== Aryl hydrocarbon receptor nuclear translocator 2 (Arnt2), Mus musculus ==

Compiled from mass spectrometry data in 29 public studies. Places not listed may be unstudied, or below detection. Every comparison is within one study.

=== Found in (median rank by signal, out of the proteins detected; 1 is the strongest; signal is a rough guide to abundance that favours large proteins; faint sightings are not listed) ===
cortical neurons (Mus musculus with West Nile virus)	#2200 of 4800 (1 study)
neural stem cells	#2900 of 6500 (2 studies, 2300 to 3400)
astrocytes	#2900 of 6200 (1 study)
hippocampus	#3200 of 5000 (3 studies, 2800 to 4000)
embryonic cerebral cortex	#3400 of 5300 (1 study)
cortical neurons	#3900 of 6200 (4 studies, 1700 to 5400)
prefrontal cortex	#3700 of 5700 (2 studies, 3100 to 4400)
neuroblastoma tumor	#4500 of 8200 (2 studies, 4300 to 4700)
cerebral cortex	#4300 of 6900 (4 studies, 3900 to 5200)
brain	#5300 of 9400 (3 studies, 5200 to 5400)
spinal cord stem cell cultures	#4900 of 7700 (1 study)
primary neurons	#5600 of 9200 (1 study)
forebrain	#5200 of 7600 (1 study)
striatum	#5900 of 8800 (1 study)

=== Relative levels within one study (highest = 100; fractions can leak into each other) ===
dorsal spinal cord 100

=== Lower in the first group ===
brain of C57BL/6J mice; 4 weeks vs 1 week of age: 1.9-fold (n=9)
kidney of C57BL/6J mice; 4 weeks vs 1 week of age: 2.2-fold (n=10)

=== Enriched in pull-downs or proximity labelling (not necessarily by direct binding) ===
anti-FLAG pull-downs from hippocampal nuclear extracts of kainic acid-injected 6-week-old mice; NPAS4-FLAG-HA pull-down vs wild-type control pull-down: quantified only in NPAS4 bait (n=3)

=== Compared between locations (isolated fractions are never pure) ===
Mus musculus; dorsal spinal cord vs dorsal root ganglia: quantified only in Spinal cord (n=6)
mouse neural stem cells; nucleus vs cytosol: 1.9-fold higher (n=4)